Dmel\CG31974 Uncharacterized protein, isoform D in Drosophila melanogaster

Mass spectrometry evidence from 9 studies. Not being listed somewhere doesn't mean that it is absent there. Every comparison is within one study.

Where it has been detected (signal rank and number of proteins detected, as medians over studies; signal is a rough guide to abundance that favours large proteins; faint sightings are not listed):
* midgut; no. 700 of 1900 (2 studies, 690 to 700)
* larva; no. 1400 of 5100 (2 studies, 660 to 2200)
* prepupa; no. 1700 of 6900 (1 study)
* head; no. 1700 of 5300 (3 studies, 300 to 2100)

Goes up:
* P. entomophila infection (6 h) vs uninfected, in dissected guts of adult male Drosophila melanogaster: 1.7× (n=5)
* P. entomophila infection (16 h) vs uninfected, in dissected guts of adult male Drosophila melanogaster: 1.6× (n=5)
* P. entomophila infection (16 h) vs uninfected, in dissected guts of adult female Drosophila melanogaster: 2× (n=5)

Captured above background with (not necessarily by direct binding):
* cytosolic V5-TurboID vs lacZ without TurboID, in NeutrAvidin pull-downs of biotinylated proteins from fat body of Drosophila melanogaster larvae 6 h after wing imaginal disc ablation: 21× (n=3)
* cytosolic V5-TurboID vs lacZ without TurboID, in NeutrAvidin pull-downs of biotinylated proteins from fat body of Drosophila melanogaster larvae 0 h after wing imaginal disc ablation: 35× (n=3)
* Golgi Mgat2-TurboID vs lacZ without TurboID, in NeutrAvidin pull-downs of biotinylated proteins from fat body of non-ablated Drosophila melanogaster larvae, sampled at the 6 h time point: quantified only in Golgi Mgat2-TurboID (n=3)